## PRIM1, DNA primase in Sus scrofa [A0A287AUU3]

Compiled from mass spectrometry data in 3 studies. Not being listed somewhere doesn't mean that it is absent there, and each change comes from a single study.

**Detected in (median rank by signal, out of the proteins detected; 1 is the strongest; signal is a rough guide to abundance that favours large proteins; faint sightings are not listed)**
- anterior pituitary cells | #3800 of 6400 (1 study)
- pancreatic ductal organoids | #4500 of 8300 (1 study)
- pancreas | #4100 of 6000 (1 study)